# Homo sapiens KATNAL1 (Katanin p60 ATPase-containing subunit A-like 1)

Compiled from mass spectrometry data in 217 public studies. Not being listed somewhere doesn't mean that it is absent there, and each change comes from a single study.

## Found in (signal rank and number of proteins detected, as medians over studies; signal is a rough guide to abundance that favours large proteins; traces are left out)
- iPSC-derived dopaminergic neurons — #1500 of 8800 (1 study)
- prefrontal cortex — #1900 of 8500 (1 study)
- iPSC-derived neuronal cells — #1900 of 7600 (1 study)
- iPSC-derived cortical neurons — #1700 of 4600 (1 study)
- blood platelets — #1500 of 3700 (2 studies, 930 to 2100)
- iPSC-derived neurons — #2200 of 6900 (5 studies, 1700 to 4400)
- HFFF-TERT fibroblasts (Homo sapiens with Human betaherpesvirus 5) — #2400 of 7000 (2 studies, 2200 to 2600)
- temporal cortex — #2000 of 4800 (2 studies, 1900 to 2000)
- perirhinal cortex — #2000 of 4900 (1 study)
- mesenchymal stem cells — #2300 of 6300 (1 study)
- pluripotent stem cell-derived neurons — #1900 of 4100 (1 study)
- frontal cortex — #1800 of 3700 (3 studies, 1700 to 2300)
- iPSC-derived neural cells — #2700 of 8300 (1 study)
- SaOS-2 cells — #2200 of 5400 (2 studies, 1100 to 3300)
- temporal lobe — #1900 of 3800 (1 study)
- entorhinal cortex — #2200 of 4800 (1 study)
- bronchoalveolar lavage fluid — #2100 of 4600 (1 study)
- cerebral cortex — #2400 of 5600 (3 studies, 1700 to 2600)
- white matter — #2700 of 6900 (1 study)
- SUM159PT cells — #2700 of 6800 (2 studies, 2300 to 3000)
- brain — #2300 of 4900 (2 studies, 1400 to 3200)
- kidney tubular epithelial cells — #3200 of 9200 (1 study)
- induced neurons — #2800 of 6700 (4 studies, 1300 to 3000)
- skin fibroblasts — #2900 of 7300 (2 studies, 2500 to 3300)
- hTERT RPE-1 cells — #3100 of 7800 (2 studies)
- CA1 region of hippocampus — #2600 of 5300 (1 study)
- fibroblasts (Homo sapiens with human cytomegalovirus) — #2900 of 6600 (1 study)
- middle temporal gyrus — #2000 of 3200 (1 study)
- sensorimotor cortex — #2200 of 3200 (1 study)
- cerebral organoids — #3200 of 6800 (5 studies, 1400 to 4900)
- substantia nigra — #2700 of 5000 (2 studies, 2300 to 3200)
- LX-2 cells — #3300 of 7300 (2 studies, 2400 to 4300)
- foreskin fibroblasts — #3800 of 9000 (1 study)
- occipital cortex — #2500 of 3800 (1 study)
- hippocampus — #2600 of 4200 (3 studies, 2500 to 2900)
- iPSC-derived astrocytes — #3400 of 6900 (3 studies, 1600 to 4200)
- cortical organoids — #2900 of 4900 (3 studies, 2800 to 3200)
- iPSC-derived midbrain dopaminergic neurons — #3400 of 6800 (2 studies, 3200 to 3600)
- premotor cortex — #2500 of 3700 (1 study)
- SEM cells — #3800 of 8100 (1 study)
- U2OS cells — #3600 of 7400 (9 studies, middle half 3200 to 3900)
- Ewing sarcoma xenograft tumors (Homo sapiens with Mus musculus) — #3200 of 5600 (1 study)
- HFFF-TERT fibroblasts (Homo sapiens with human cytomegalovirus) — #3600 of 7300 (1 study)
- NB1 cells — #3900 of 8300 (2 studies, 2200 to 5500)
- BJ-5ta cells — #3400 of 6400 (1 study)
- dermal microvascular endothelial cells — #3400 of 6500 (1 study)
- Jurkat cells — #3700 of 7300 (2 studies, 2400 to 4900)
- telencephalic organoids — #3300 of 5900 (1 study)
- medulloblastoma — #4000 of 8200 (1 study)
- medulloblastoma tumor — #4000 of 8300 (1 study)
- 1321N1 cells — #4600 of 11000 (1 study)
- hippocampal graft (Homo sapiens with Mus musculus) — #3900 of 7600 (1 study)
- MelJuSo cells — #3600 of 6700 (1 study)
- cancer-associated fibroblasts — #3700 of 6700 (2 studies, 3000 to 4400)
- HFFF-TERT fibroblasts (Homo sapiens with Vaccinia virus) — #3800 of 6900 (2 studies, 3100 to 4600)
- HEK293T cells — #4000 of 7600 (7 studies, 3200 to 6400)
- IMR-90 cells — #4000 of 7500 (1 study)
- BT-549 cells — #4000 of 7500 (1 study)
- A-498 cells — #4000 of 7400 (1 study)
- 1BR3-hTERT cells — #4000 of 7400 (1 study)
- HFFF-TERT fibroblasts — #3900 of 6900 (2 studies, 3000 to 4700)
- iPSC-derived astrocytes (Homo sapiens with JC polyomavirus) — #4100 of 7600 (1 study)
- VL-17A cells — #3700 of 6100 (1 study)
- myotubes — #3300 of 4800 (1 study)
- blood outgrowth endothelial cells — #4300 of 8300 (1 study)
- luminal progenitor cells — #3600 of 5800 (1 study)
- valve interstitial cells — #4100 of 7600 (1 study)
- melanoma cells — #4100 of 7400 (1 study)
- KCNR cells — #4500 of 8700 (1 study)
- fibroblasts — #4100 of 7300 (1 study)
- neurons — #3700 of 5800 (1 study)
- double-positive cells — #3700 of 5800 (1 study)
- HAP1 cells — #4600 of 9000 (2 studies, 3500 to 5800)
- glioblastoma cells — #4600 of 8700 (2 studies, 4300 to 4900)
- lung endothelial cells — #4500 of 8500 (1 study)
- cardiac endothelial cells — #4500 of 8400 (1 study)
- renal proximal tubular epithelial cells (Homo sapiens with BK polyomavirus) — #4300 of 7500 (1 study)
- fibroblasts (Homo sapiens with Murine respirovirus) — #4200 of 7300 (1 study)
- GSC456 glioblastoma stem cells — #4100 of 7000 (1 study)
- 2-cell embryo — #3900 of 6100 (1 study)
- kidney endothelial cells — #4600 of 8500 (1 study)
- renal proximal tubular epithelial cells — #4400 of 7500 (1 study)
- MAST109 cells — #4700 of 8700 (1 study)
- EA.hy926 cells — #4500 of 7900 (2 studies, 4400 to 4600)
- SK-MEL-28 cells — #5300 of 11000 (1 study)
- MRC-5 cells (Homo sapiens with Simian adenovirus Y25 with Severe acute respiratory syndrome coronavirus 2) — #4000 of 5900 (1 study)
- Mast97 cells — #4800 of 8700 (1 study)
- LM2 cells — #4400 of 7400 (1 study)
- BE(2)-C cells — #4500 of 7400 (1 study)
- neural progenitor cells — #4300 of 6700 (2 studies, 3900 to 4600)
- dermal fibroblasts — #4100 of 6300 (2 studies, 2700 to 5500)
- brain endothelial cells — #4800 of 8500 (1 study)
- aortic endothelial cells — #4800 of 8600 (1 study)
- MRC-5 cells — #4000 of 5900 (1 study)
- cancer cell lines — #4300 of 6600 (1 study)
- HUVEC — #4600 of 7500 (4 studies, 3900 to 6200)
- TIG-3 cells — #4300 of 6700 (1 study)
- lentoid bodies — #4900 of 8700 (1 study)
- liver endothelial cells — #4900 of 8400 (1 study)
- A375 cells — #4700 of 8000 (4 studies, 4100 to 4900)
- A549-ACE2 cells (Homo sapiens with Severe acute respiratory syndrome coronavirus 2) — #4200 of 6300 (1 study)
- A549 cells — #4600 of 7500 (9 studies, middle half 4400 to 5000)
- T-ALL cells — #4600 of 7500 (1 study)
- differentiated neural progenitor cells — #4100 of 5900 (1 study)
- iPSC-derived cardiomyocytes — #4300 of 6500 (1 study)
- iPSC-derived microglia — #4300 of 6500 (1 study)
- HCT116 cells — #5000 of 8700 (5 studies, 3700 to 5700)
- bone marrow plasma cells — #4200 of 5900 (1 study)
- A549-ACE2 cells — #4300 of 6300 (1 study)
- ARPE-19 cells — #4900 of 8300 (1 study)
- WM239A cells — #4600 of 7200 (1 study)
- HMC3 cells — #4900 of 8200 (1 study)
- MDA-MB-231 cells — #4800 of 7700 (5 studies, 3500 to 6400)
- SH-SY5Y cells — #4800 of 7500 (10 studies, middle half 4300 to 5000)
- OECM-1 cells — #4500 of 6700 (1 study)
- embryonic stem cells — #5300 of 9000 (1 study)
- iPSC-derived endothelial cells — #4600 of 6700 (1 study)
- SK-N-BE(2) cells — #4900 of 7600 (1 study)
- cultured breast cell line — #4700 of 6900 (1 study)
- GAMG cells — #4900 of 7400 (1 study)
- Ewing sarcoma cells — #4900 of 7300 (1 study)
- cholangiocytes — #4900 of 7500 (1 study)
- T24 cells — #5000 of 7700 (2 studies, 3600 to 6500)
- urothelial cells (Homo sapiens with BK polyomavirus) — #5000 of 7500 (1 study)
- MD55A3 cells — #5100 of 7700 (1 study)
- HEK293 Flp-In cells — #5300 of 8400 (1 study)
- MEL202 R625G-DEG cells — #5100 of 7900 (1 study)
- Huh7 cells — #5700 of 9800 (3 studies, 4300 to 7400)
- A549 cells (Homo sapiens with Influenza A virus) — #5500 of 8800 (2 studies, 5200 to 5700)
- induced pluripotent stem cells — #5300 of 8000 (4 studies, 1500 to 5700)
- PANC-1 cells — #5400 of 8500 (2 studies, 5400 to 5500)
- TT cells — #5400 of 8100 (1 study)
- PC-3 cells — #5700 of 9000 (1 study)
- HEK293 cells — #5800 of 9500 (2 studies, 5600 to 6100)
- urothelial cells — #5200 of 7500 (1 study)
- lymphoma cell lines — #5800 of 9100 (1 study)
- COR-L24 cells — #5700 of 8500 (1 study)
- endothelial colony forming cells — #5700 of 8300 (1 study)
- embryoid bodies — #6200 of 9500 (1 study)
- NCI-H660 cells — #6400 of 9500 (1 study)

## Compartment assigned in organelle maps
- cytosol — HEK293 cells, SGBS preadipocytes

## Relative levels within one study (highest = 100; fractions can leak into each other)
- bone cancer cell lines 100, central nervous system cancer cell lines 68, pleura cancer cell lines 64, skin cancer cell lines 62, down to large intestine cancer cell lines 25
- BT-549 cells 100, HCC1954 cells 46, LCC2 cells 41, HCC70 cells 39, down to MCF7 cells 23
- MDA-MB-157 cells 100, HCC38 cells 86, SUM149PT cells 85, BT-20 cells 84, down to MCF7 cells 43
- BT-549 cells 100, MDA-MB-231 cells 63, HCC2157 cells 57, HCC1937 cells 49, down to HCC1599 cells 27
- foreskin fibroblasts 100, embryoid bodies 61, embryonic stem cells 49
- RPE1 cells 100, U2OS cells 57, HEK293T cells 28, HCT116 cells 26

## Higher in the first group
- TGS1 knockdown vs control shRNA, in human acute myeloid leukaemia cells: 1.6-fold (n=3)
- EBV infection (7 days) vs uninfected, in primary B cells isolated from human peripheral blood and cultured: 2-fold (n=3)
- EBV infection (14 days) vs uninfected, in primary B cells isolated from human peripheral blood and cultured: 2-fold (n=3)
- triple-negative breast tumor vs matched adjacent non-tumor tissue, in surgically resected breast tissue from patients with triple-negative breast cancer: 1.9-fold (n=9)
- cortical organoids (IDMA medium) vs undifferentiated iPSCs, in 10-week cortical organoids differentiated from human induced pluripotent stem cells vs human induced pluripotent stem cells (UCLiOO017-A-1 line): quantified only in IDMA organoid (n=3)
- cortical organoids (BrainPhys medium) vs undifferentiated iPSCs, in 10-week cortical organoids differentiated from human induced pluripotent stem cells vs human induced pluripotent stem cells (UCLiOO017-A-1 line): quantified only in BrainPhys organoid (n=3)
- 14 days of differentiation (PBS) vs undifferentiated, in human neural stem cells differentiated in culture for 14 days vs human neural stem cells in culture: 2-fold (n=3)
- orthochromatic stage vs polychromatophilic stage, in FACS-sorted erythroid cells from in vitro differentiation of human CD34+ hematopoietic stem and progenitor cells: 1.8-fold (n=4)
- 5 µM FRB44 vs untreated, in patient-derived GNS166 glioma stem cells cultured as adherent neural stem cell cultures: 2.3-fold (n=4)
- 5 µM FRB56 vs untreated, in patient-derived GNS166 glioma stem cells cultured as adherent neural stem cell cultures: 2.1-fold (n=4)
- gefitinib-resistant HCC827/GR vs parental HCC827, in human HCC827 lung adenocarcinoma cells: 20-fold (n=3)
- BRG1 knockout after 8 months vs early time point, in human HCT116 colorectal cancer cells: 1.4-fold (n=2)
- replicative senescent vs proliferative, in NP-40-soluble fraction of human IMR90 lung fibroblasts: 1.9-fold (n=4)
- replicative senescent vs proliferative, both ATP-supplemented, in NP-40-soluble fraction of human IMR90 lung fibroblasts: 1.9-fold (n=4)
- Ngn2-induced neurons (18 days) vs hiPSCs, in human hiPSC-derived Ngn2-induced neurons vs human hiPSCs: 5.8-fold (n=2)
- day 1 vs day 0 of neuronal differentiation, in H9 human embryonic stem cells differentiating into induced neurons by NGN2 induction: 1.4-fold (n=2)
- day 2 vs day 0 of neuronal differentiation, in H9 human embryonic stem cells differentiating into induced neurons by NGN2 induction: 2-fold (n=2)
- day 4 vs day 0 of neuronal differentiation, in H9 human embryonic stem cells differentiating into induced neurons by NGN2 induction: 2.4-fold (n=2)
- day 6 vs day 0 of neuronal differentiation, in H9 human embryonic stem cells differentiating into induced neurons by NGN2 induction: 3-fold (n=2); this study has 3 more such comparisons
- 9 days of differentiation vs undifferentiated iPSCs, in human iPSC-derived NGN2-induced glial-free excitatory neurons (igNeurons) differentiated from iPSCs: 8.5-fold (n=3)
- day 40 neurons vs undifferentiated iPSCs, in human iPSC-derived NGN2-induced glial-free excitatory neurons (igNeurons) differentiated from iPSCs: 12-fold (n=3)
- day 7 of neuronal induction vs undifferentiated iPSCs, in human iPSC-derived cells carrying doxycycline-inducible NGN2, cultured feeder-free: 9.8-fold (n=3)
- day 14 of neuronal induction vs undifferentiated iPSCs, in human iPSC-derived cells carrying doxycycline-inducible NGN2, cultured feeder-free: 9.7-fold (n=3)
- day 60 vs day 5 of maturation, wild type, in human iPSC-derived cardiomyocytes: 14-fold (n=3)
- day 60 vs day 5 of maturation, cTnC D65A mutant, in human iPSC-derived cardiomyocytes: 2.5-fold (n=3)
- day 7 of neuronal differentiation vs undifferentiated iPSCs, in human KOLF2.1J iPSCs differentiated into neurons in culture: 2.7-fold (n=5)
- day 10 of neuronal differentiation vs undifferentiated iPSCs, in human KOLF2.1J iPSCs differentiated into neurons in culture: 5.1-fold (n=5)
- day 14 of neuronal differentiation vs undifferentiated iPSCs, in human KOLF2.1J iPSCs differentiated into neurons in culture: 6.3-fold (n=5)
- day 21 of neuronal differentiation vs undifferentiated iPSCs, in human KOLF2.1J iPSCs differentiated into neurons in culture: 6.3-fold (n=5)
- day 28 of neuronal differentiation vs undifferentiated iPSCs, in human KOLF2.1J iPSCs differentiated into neurons in culture: 5.5-fold (n=5)
- day 15 of differentiation vs day 0, wild type, in human LUHMES cells differentiated towards neurons in culture: 3-fold (n=3)
- co-culture with neural progenitor cells vs spheroids alone, in human MCF-7 breast cancer cells FACS-sorted from 3D spheroids: 1.4-fold (n=4)
- long-term estrogen-deprived (LTED) cells in their own estrogen-free medium vs parental cells in normal medium, in human MCF7 breast cancer cells: 1.7-fold (n=3)
- palbociclib (7 days) vs DMSO, in serum-containing medium, in human MDA-MB-231 breast cancer cells: 1.4-fold (n=2)
- day 10 vs day 1 of differentiation, with IGF1, in primary human myotubes differentiated in culture from skeletal muscle myoblasts in serum-free medium: 1.8-fold (n=4)
- PC3 prostate cancer cells vs benign RWPE-1 cells, both in MEM, in human PC3 prostate cancer cells vs human RWPE-1 benign prostate epithelial cells: 2-fold (n=3)
- day 3 vs day 0 of neuronal induction, 2D culture, in human ReNcell neural stem cells differentiated into neurons: 1.4-fold (n=2)
- day 8 vs day 0 of neuronal induction, 2D culture, in human ReNcell neural stem cells differentiated into neurons: 1.8-fold (n=2)
- day 18 vs day 0 of neuronal induction, 2D culture, in human ReNcell neural stem cells differentiated into neurons: 1.8-fold (n=2)
- palbociclib 6 days vs 2 days, in human RPE1 cells arrested in G1 with palbociclib: 1.6-fold (n=3)
- palbociclib alone (enlarged) vs palbociclib plus Torin1 for 6 days, in human RPE1 cells arrested in G1 with palbociclib: 1.3-fold (n=3)
- differentiated vs undifferentiated, wild type, in human SH-SY5Y neuroblastoma cells: 1.8-fold (n=3)
- heterozygous USP7 knockout vs wild type, undifferentiated, in human SH-SY5Y neuroblastoma cells: 1.7-fold (n=3)

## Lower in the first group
- 6 Gy irradiation (48 h) vs untreated, in PBRM1 knockout cells, in human 1BR3-hTERT immortalized fibroblasts: 1.6-fold (n=2)
- dBET6-resistant vs parental, in human A1847 ovarian cancer cells: 2.2-fold (n=4)
- thalidomide-degrader-resistant vs parental, in human A1847 ovarian cancer cells: 2.4-fold (n=4)
- CB039 (24 h) vs DMSO, in human HCT-116 colon cancer cells: 1.5-fold (n=4)
- E326K GCase overexpression vs empty vector, in human Flp-In T-REx HEK293 cells inducibly expressing V5-FLAG-tagged GCase or empty vector: 1.4-fold (n=2)
- 10 µM DUBTAC A1 (48 h) vs DMSO, in human Huh7 cells: 2-fold (n=3)
- iPSC 201B7 vs parental dermal fibroblasts, in human induced pluripotent stem cells 201B7 vs human dermal fibroblasts HDF1388 in culture: 6.4-fold (n=3)
- day 7 of differentiation vs day 0 iPSCs, in human Ff-I01 iPSCs differentiated into hepatocyte-like cells in 2D culture: 1.7-fold (n=3)
- day 9 of differentiation vs day 0 iPSCs, in human Ff-I01 iPSCs differentiated into hepatocyte-like cells in 2D culture: 1.4-fold (n=3)
- day 11 of differentiation vs day 0 iPSCs, in human Ff-I01 iPSCs differentiated into hepatocyte-like cells in 2D culture: 1.7-fold (n=3)
- day 13 of differentiation vs day 0 iPSCs, in human Ff-I01 iPSCs differentiated into hepatocyte-like cells in 2D culture: 2.1-fold (n=3); this study has 2 more such comparisons
- activation for 18 h vs unstimulated, in human Jurkat T cells: 1.5-fold (n=3)
- differentiation day 1 (24 h) vs proliferating myoblasts (day -1), in immortalized human KM155C25 skeletal muscle satellite cells: 1.4-fold (n=3)
- differentiation day 2 (48 h) vs proliferating myoblasts (day -1), in immortalized human KM155C25 skeletal muscle satellite cells: 1.4-fold (n=3)
- vvDD-IL2 vaccinia virus infection vs mock, in human PANC-1 pancreatic carcinoma cells: 1.3-fold (n=4)
- day 59 duct-like organoids vs day 13 pancreatic progenitors, in pancreatic cells differentiated in vitro from human embryonic stem cell line HUES8: 1.8-fold (n=3)
- doxycycline-induced EWSR1-FLI1 knockdown vs untreated, in human SK-ES-1 Ewing sarcoma cells with doxycycline-inducible EWSR1-FLI1 shRNA: 1.6-fold (n=3)
- SW620 vs SW480 cells, in human SW620 colorectal adenocarcinoma cells vs human SW480 colorectal adenocarcinoma cells: 1.4-fold (n=3)

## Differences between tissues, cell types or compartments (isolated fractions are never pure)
- isolated cerebral vessels vs bulk cortical tissue, in cortical brain tissue of healthy adult humans: 3.5-fold lower (n=4)
- foreskin fibroblasts vs H9 embryonic stem cells, in Homo sapiens: 2.1-fold higher (n=3)
- microsomes vs cell lysate, in human HEK293T cells expressing cleavable epitope-tagged REEP5: 1.4-fold lower (n=3)
- HLE cells vs PH5CH hepatocytes, in Homo sapiens: 1.7-fold higher (n=3)
- neurites vs somata, wild-type ZNF804A, in Homo sapiens iPSC-derived cortical neurons: 1.9-fold higher (n=5)

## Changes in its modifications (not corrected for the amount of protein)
- S174 phosphorylation (Q9BW62): DYRK1B-SFB overexpression (doxycycline, 36 h) vs DYRK1B control line, in human RPE1 epithelial cells: 1.9-fold higher (n=2)